## FAM49B – CYFIP related Rac1 interactor B in Gallus gallus

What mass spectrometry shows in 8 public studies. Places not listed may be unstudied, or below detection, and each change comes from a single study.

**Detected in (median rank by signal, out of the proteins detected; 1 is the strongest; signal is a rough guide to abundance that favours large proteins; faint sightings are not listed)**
- brain | rank 860 of 6300 (1 study)
- midbrain | rank 1200 of 5800 (1 study)
- DT40 cells | rank 1400 of 5100 (2 studies, 930 to 2000)
- bursa of Fabricius (Gallus gallus with Reticuloendotheliosis virus) | rank 1800 of 5600 (1 study)
- chondrogenic micromass culture | rank 1900 of 5900 (1 study)
- embryonic fibroblasts | rank 1500 of 2300 (1 study)
- liver | rank 3000 of 5300 (1 study)

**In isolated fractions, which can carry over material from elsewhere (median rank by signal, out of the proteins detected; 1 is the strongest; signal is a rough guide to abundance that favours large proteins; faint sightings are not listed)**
- DT40 cells, chromatin | rank 1500 of 5700 (1 study)

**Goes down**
- chondrogenic micromass cultures from chicken embryonic limb bud chondroprogenitor cells | day 15 vs day 1 of chondrogenic culture | 1.7× (n=3)
- chondrogenic micromass cultures from chicken embryonic limb bud chondroprogenitor cells | day 6 vs day 1 of chondrogenic culture | 1.6× (n=3)